# Homo sapiens AKAP3 A-kinase anchor protein 3 [O75969]

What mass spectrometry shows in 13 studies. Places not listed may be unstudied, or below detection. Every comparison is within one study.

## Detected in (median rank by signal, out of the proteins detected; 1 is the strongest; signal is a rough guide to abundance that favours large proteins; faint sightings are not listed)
* sperm | #9 of 2600 (9 studies, middle half 6 to 11)
* testis | #590 of 5700 (1 study)
* semen | #350 of 1300 (2 studies, 260 to 430)
* seminal plasma | #360 of 780 (1 study)
* IMR-32 cells | #840 of 3200 (1 study)

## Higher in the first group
* human HCT116 cells with auxin-inducible degron-tagged UPF1 | auxin-induced UPF1 depletion (18 h) vs DMSO | 1.9-fold (n=5)
* human HCT116 cells with auxin-inducible degron-tagged UPF1 | auxin-induced UPF1 depletion (24 h) vs DMSO | 2.3-fold (n=4)